**SNRPE Small nuclear ribonucleoprotein E in Gallus gallus**

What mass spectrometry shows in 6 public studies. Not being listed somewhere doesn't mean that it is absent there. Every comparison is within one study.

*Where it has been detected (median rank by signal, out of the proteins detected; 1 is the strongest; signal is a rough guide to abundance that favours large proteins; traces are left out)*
  DT40 cells  no. 630 of 4100 (1 study)
  midbrain  no. 1000 of 5800 (1 study)
  brain  no. 1400 of 6300 (1 study)
  liver  no. 2100 of 5300 (1 study)
  DF-1 cells (Gallus gallus with Infectious bursal disease virus)  no. 1800 of 2900 (1 study)

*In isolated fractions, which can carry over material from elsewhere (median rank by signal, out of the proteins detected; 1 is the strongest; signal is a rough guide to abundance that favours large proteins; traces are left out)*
  DT40 cells, chromatin  no. 390 of 4200 (1 study)

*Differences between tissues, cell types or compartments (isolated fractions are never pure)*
  Gallus gallus embryo cells | migrasomes (collagen) vs cell body | 2.3x lower (n=3)